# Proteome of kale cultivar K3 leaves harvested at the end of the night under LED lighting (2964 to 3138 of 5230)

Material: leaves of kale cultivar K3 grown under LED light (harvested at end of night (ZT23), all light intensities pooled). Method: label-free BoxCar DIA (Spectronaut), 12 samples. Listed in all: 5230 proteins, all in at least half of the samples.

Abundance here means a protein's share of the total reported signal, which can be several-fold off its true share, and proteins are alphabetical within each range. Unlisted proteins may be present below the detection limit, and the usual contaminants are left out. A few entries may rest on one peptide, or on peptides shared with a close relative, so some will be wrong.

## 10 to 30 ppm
{"id": "A0A0D2ZPF8", "name": "Ketoreductase domain-containing protein"}
{"id": "A0A0D2ZT37", "name": "V-type proton ATPase subunit F"}
{"id": "A0A0D2ZUM6", "name": "Aminotran_1_2 domain-containing protein"}
{"id": "A0A0D2ZVR8", "name": "Uncharacterized protein"}
{"id": "A0A0D2ZW57", "name": "DCD domain-containing protein"}
{"id": "A0A0D2ZXE2", "name": "Tubulin_C domain-containing protein"}
{"id": "A0A0D2ZY38", "name": "Uncharacterized protein"}
{"id": "A0A0D3A1K1", "name": "Ferulate-5-hydroxylase"}
{"id": "A0A0D3A2F1", "name": "Uncharacterized protein"}
{"id": "A0A0D3A2W3", "name": "Selenoprotein H"}
{"id": "A0A0D3A3E9", "name": "Thioredoxin domain-containing protein"}
{"id": "A0A0D3A5J7", "name": "Ycf2 N-terminal domain-containing protein"}
{"id": "A0A0D3A629", "name": "Component of oligomeric Golgi complex 2"}
{"id": "A0A0D3A6X0", "name": "tRNA (guanine(37)-N1)-methyltransferase"}
{"id": "A0A0D3A739", "name": "ACB domain-containing protein"}
{"id": "A0A0D3A759", "name": "UBC core domain-containing protein"}
{"id": "A0A0D3A7P0", "name": "Guanine nucleotide exchange factor SPIKE 1"}
{"id": "A0A0D3ACQ8", "name": "Uncharacterized protein"}
{"id": "A0A0D3AEC2", "name": "C3H1-type domain-containing protein"}
{"id": "A0A0D3AFN4", "name": "SAP domain-containing protein"}
{"id": "A0A0D3AFT6", "name": "C2 domain-containing protein"}
{"id": "A0A0D3AFZ8", "name": "Pentacotripeptide-repeat region of PRORP domain-containing protein"}
{"id": "A0A0D3AHG0", "name": "DNA/pantothenate metabolism flavoprotein C-terminal domain-containing protein"}
{"id": "A0A0D3AI71", "name": "TCP domain-containing protein"}
{"id": "A0A0D3AJ30", "name": "Epimerase domain-containing protein"}
{"id": "A0A0D3AKC3", "name": "HTH La-type RNA-binding domain-containing protein"}
{"id": "A0A0D3ALC6", "name": "MI domain-containing protein"}
{"id": "A0A0D3APA8", "name": "V-SNARE domain-containing protein"}
{"id": "A0A0D3APL0", "name": "Glyco_transf_20 domain-containing protein"}
{"id": "A0A0D3AS28", "name": "S5 DRBM domain-containing protein"}
{"id": "A0A0D3AT91", "name": "Sucrose-phosphate synthase"}
{"id": "A0A0D3AUT8", "name": "Helicase ATP-binding domain-containing protein"}
{"id": "A0A0D3AVI5", "name": "4-diphosphocytidyl-2C-methyl-D-erythritol synthase"}
{"id": "A0A0D3AW02", "name": "Cytochrome P450"}
{"id": "A0A0D3AW69", "name": "Succinate dehydrogenase [ubiquinone] iron-sulfur subunit, mitochondrial"}
{"id": "A0A0D3AYN9", "name": "Peptidylprolyl isomerase"}
{"id": "A0A0D3B043", "name": "C2 domain-containing protein"}
{"id": "A0A0D3B378", "name": "Peroxin-5"}
{"id": "A0A0D3B426", "name": "E2 ubiquitin-conjugating enzyme"}
{"id": "A0A0D3B4F5", "name": "tRNA(His) guanylyltransferase"}
{"id": "A0A0D3B5T1", "name": "N-acetyltransferase domain-containing protein"}
{"id": "A0A0D3B6G7", "name": "Extensin domain-containing protein"}
{"id": "A0A0D3B7M9", "name": "Protein kinase domain-containing protein"}
{"id": "A0A0D3B7T8", "name": "Transcription elongation factor SPT5"}
{"id": "A0A0D3B8M3", "name": "Xyloglucan endotransglucosylase/hydrolase"}
{"id": "A0A0D3B9D6", "name": "Eukaryotic translation initiation factor 3 subunit M"}
{"id": "A0A0D3B9Q6", "name": "Cysteine synthase"}
{"id": "A0A0D3B9W3", "name": "Pectin acetylesterase"}
{"id": "A0A0D3B9Z8", "name": "Protein-serine/threonine kinase"}
{"id": "A0A0D3BAZ3", "name": "LRRNT_2 domain-containing protein"}
{"id": "A0A0D3BB62", "name": "Lactamase_B domain-containing protein"}
{"id": "A0A0D3BB98", "name": "Pectinesterase"}
{"id": "A0A0D3BBP7", "name": "TENA_THI-4 domain-containing protein"}
{"id": "A0A0D3BC40", "name": "DDE Tnp4 domain-containing protein"}
{"id": "A0A0D3BCM9", "name": "Glycosyltransferase"}
{"id": "A0A0D3BDI9", "name": "Oxidored_FMN domain-containing protein"}
{"id": "A0A0D3BDK4", "name": "Carboxypeptidase"}
{"id": "A0A0D3BE81", "name": "Uncharacterized protein"}
{"id": "A0A0D3BGG0", "name": "Vacuolar protein sorting-associated protein 29"}
{"id": "A0A0D3BHD5", "name": "Mitogen-activated protein kinase"}
{"id": "A0A0D3BHH3", "name": "E3 UFM1-protein ligase 1 homolog"}
{"id": "A0A0D3BHS6", "name": "5-amino-6-(5-phosphoribosylamino)uracil reductase"}
{"id": "A0A0D3BIS2", "name": "WD_REPEATS_REGION domain-containing protein"}
{"id": "A0A0D3BIW4", "name": "Metallo-beta-lactamase domain-containing protein"}
{"id": "A0A0D3BJQ8", "name": "Uncharacterized protein"}
{"id": "A0A0D3BKF4", "name": "Protein PAM68, chloroplastic"}
{"id": "A0A0D3BLT8", "name": "Tify domain-containing protein"}
{"id": "A0A0D3BMD9", "name": "Tubulin alpha chain"}
{"id": "A0A0D3BMQ2", "name": "Ubiquitin carboxyl-terminal hydrolase"}
{"id": "A0A0D3BNA1", "name": "L-ascorbate oxidase homolog"}
{"id": "A0A0D3BNM6", "name": "AMP-binding domain-containing protein"}
{"id": "A0A0D3BPF5", "name": "HTH cro/C1-type domain-containing protein"}
{"id": "A0A0D3BQ15", "name": "C6H2-type domain-containing protein"}
{"id": "A0A0D3BQ88", "name": "Uncharacterized protein"}
{"id": "A0A0D3BR07", "name": "Acetyl-CoA carboxytransferase"}
{"id": "A0A0D3BRD8", "name": "Glycosyltransferase"}
{"id": "A0A0D3BRS9", "name": "TsaD domain-containing protein"}
{"id": "A0A0D3BW58", "name": "MPN domain-containing protein"}
{"id": "A0A0D3BWZ5", "name": "Pectinesterase"}
{"id": "A0A0D3BXQ5", "name": "Expansin"}
{"id": "A0A0D3BYB7", "name": "RNA helicase"}
{"id": "A0A0D3BYX8", "name": "Inosine triphosphate pyrophosphatase"}
{"id": "A0A0D3C082", "name": "RRM domain-containing protein"}
{"id": "A0A0D3C090", "name": "Glycerol-3-phosphate dehydrogenase"}
{"id": "A0A0D3C0L2", "name": "Suppressor of forked domain-containing protein"}
{"id": "A0A0D3C1W1", "name": "F-box domain-containing protein"}
{"id": "A0A0D3C3A5", "name": "CGL160/ATPI domain-containing protein"}
{"id": "A0A0D3C428", "name": "GBF-interacting protein 1 N-terminal domain-containing protein"}
{"id": "A0A0D3C4L8", "name": "Phosphopyruvate hydratase"}
{"id": "A0A0D3C779", "name": "Thiamine pyrophosphokinase"}
{"id": "A0A0D3C7G3", "name": "Subtilisin-like protease SBT1.2"}
{"id": "A0A0D3C7U5", "name": "RNA helicase"}
{"id": "A0A0D3C825", "name": "Acyl-coenzyme A oxidase"}
{"id": "A0A0D3C835", "name": "SHSP domain-containing protein"}
{"id": "A0A0D3C8M8", "name": "ATP-dependent Clp protease proteolytic subunit"}
{"id": "A0A0D3CA64", "name": "UBX domain-containing protein"}
{"id": "A0A0D3CBL6", "name": "ABC transporter permease protein"}
{"id": "A0A0D3CC27", "name": "E1_dh domain-containing protein"}
{"id": "A0A0D3CD30", "name": "Pentatricopeptide repeat-containing protein-mitochondrial domain-containing protein"}
{"id": "A0A0D3CD69", "name": "Epimerase domain-containing protein"}
{"id": "A0A0D3CDB7", "name": "SET domain-containing protein"}
{"id": "A0A0D3CE57", "name": "PALP domain-containing protein"}
{"id": "A0A0D3CI14", "name": "1,4-alpha-glucan branching enzyme"}
{"id": "A0A0D3CIN6", "name": "Proteasome assembly chaperone 2"}
{"id": "A0A0D3CKN7", "name": "WD_REPEATS_REGION domain-containing protein"}
{"id": "A0A0D3CKQ4", "name": "Serine O-acetyltransferase"}
{"id": "A0A0D3CKW1", "name": "Uncharacterized protein"}
{"id": "A0A0D3CL41", "name": "LEA_2 domain-containing protein"}
{"id": "A0A0D3CLD8", "name": "Nudix hydrolase domain-containing protein"}
{"id": "A0A0D3CLV7", "name": "Protein kinase domain-containing protein"}
{"id": "A0A0D3CM63", "name": "DEAD-box ATP-dependent RNA helicase 50"}
{"id": "A0A0D3CMS5", "name": "K Homology domain-containing protein"}
{"id": "A0A0D3CN72", "name": "Isopentenyl-diphosphate Delta-isomerase"}
{"id": "A0A0D3CNE9", "name": "WD_REPEATS_REGION domain-containing protein"}
{"id": "A0A0D3CNI0", "name": "DUF4205 domain-containing protein"}
{"id": "A0A0D3CP80", "name": "RanBP2-type domain-containing protein"}
{"id": "A0A0D3CPK8", "name": "RRM domain-containing protein"}
{"id": "A0A0D3CQB1", "name": "TSK-associating protein 1-like"}
{"id": "A0A0D3CQE3", "name": "RRM domain-containing protein"}
{"id": "A0A0D3CQR5", "name": "Peptide-methionine (R)-S-oxide reductase"}
{"id": "A0A0D3CSH3", "name": "Amine oxidase domain-containing protein"}
{"id": "A0A0D3CUF9", "name": "TBCC domain-containing protein 1"}
{"id": "A0A0D3CYB1", "name": "Eukaryotic translation initiation factor 3 subunit J"}
{"id": "A0A0D3D047", "name": "GOST seven transmembrane domain-containing protein"}
{"id": "A0A0D3D0A1", "name": "ATPase_AAA_core domain-containing protein"}
{"id": "A0A0D3D1C4", "name": "Uncharacterized protein"}
{"id": "A0A0D3D1T0", "name": "TPR_MLP1_2 domain-containing protein"}
{"id": "A0A0D3D2X3", "name": "Expansin-like EG45 domain-containing protein"}
{"id": "A0A0D3D360", "name": "SWIM-type domain-containing protein"}
{"id": "A0A0D3D365", "name": "Peptidyl-prolyl cis-trans isomerase"}
{"id": "A0A0D3D8S2", "name": "Uncharacterized protein"}
{"id": "A0A0D3D9L6", "name": "Mitochondrial carnitine/acylcarnitine carrier-like protein"}
{"id": "A0A0D3D9S8", "name": "HABP4_PAI-RBP1 domain-containing protein"}
{"id": "A0A0D3DB71", "name": "Methyltransferase small domain-containing protein"}
{"id": "A0A0D3DBJ6", "name": "Exocyst subunit Exo70 family protein"}
{"id": "A0A0D3DC32", "name": "rRNA methyltransferase YlbH"}
{"id": "A0A0D3DDD1", "name": "Succinate--CoA ligase"}
{"id": "A0A0D3DDI4", "name": "X8 domain-containing protein"}
{"id": "A0A0D3DEJ9", "name": "XendoU domain-containing protein"}
{"id": "A0A0D3DH28", "name": "Pyr_redox domain-containing protein"}
{"id": "A0A0D3DHT9", "name": "ANK_REP_REGION domain-containing protein"}
{"id": "A0A0D3DHW4", "name": "Phospholipase D"}
{"id": "A0A0D3DIR7", "name": "Suppressor of forked domain-containing protein"}
{"id": "A0A0D3DK30", "name": "WPP domain-containing protein"}
{"id": "A0A0D3DK81", "name": "DNA replication licensing factor MCM2"}
{"id": "A0A0D3DL36", "name": "Purple acid phosphatase"}
{"id": "A0A0D3DLG1", "name": "PKS_ER domain-containing protein"}
{"id": "A0A0D3DML1", "name": "mRNA cap-binding protein"}
{"id": "A0A0D3DPA6", "name": "Dynamin-type G domain-containing protein"}
{"id": "A0A0D3DPQ6", "name": "Purple acid phosphatase"}
{"id": "A0A0D3DQA3", "name": "Isochorismate synthase"}
{"id": "A0A0D3DT26", "name": "Structural maintenance of chromosomes protein"}
{"id": "A0A0D3DT70", "name": "Protein disulfide-isomerase"}
{"id": "A0A0D3DUN1", "name": "Phosphatidate cytidylyltransferase"}
{"id": "A0A0D3DVL6", "name": "Uncharacterized protein"}
{"id": "A0A0D3DX82", "name": "Protein groES"}
{"id": "A0A0D3DZG4", "name": "rRNA adenine N(6)-methyltransferase"}
{"id": "A0A0D3DZH0", "name": "Peptidyl-prolyl cis-trans isomerase"}
{"id": "A0A0D3E080", "name": "Thioredox_DsbH domain-containing protein"}
{"id": "A0A0D3E0U5", "name": "Protein PEP-RELATED DEVELOPMENT ARRESTED 1, chloroplastic"}
{"id": "A0A0D3E0W0", "name": "Pectate lyase"}
{"id": "A0A0D3E1T3", "name": "RNA helicase"}
{"id": "A0A0D3E243", "name": "3'(2'),5'-bisphosphate nucleotidase"}
{"id": "A0A0D3E480", "name": "ABC transporter domain-containing protein"}
{"id": "A0A0D3E5U3", "name": "Uncharacterized protein"}
{"id": "A0A0D3E7W9", "name": "SLH domain-containing protein"}
{"id": "A0A0D3E900", "name": "TPR_REGION domain-containing protein"}
{"id": "A0A0D3EAE6", "name": "HATPase_c domain-containing protein"}
{"id": "A0A0D3EBD6", "name": "Mitochondrial import inner membrane translocase subunit TIM22"}
{"id": "A0A0D3EDG9", "name": "Str_synth domain-containing protein"}
{"id": "A0A0D3EDP5", "name": "PMEI domain-containing protein"}
{"id": "A0A0D3EFR8", "name": "Uncharacterized protein"}
{"id": "A0A0D3EGN3", "name": "NADH dehydrogenase subunit 3"}
{"id": "A0A0D3EHV1", "name": "aspartyl aminopeptidase"}
{"id": "A0A0D3EI87", "name": "F-box domain-containing protein"}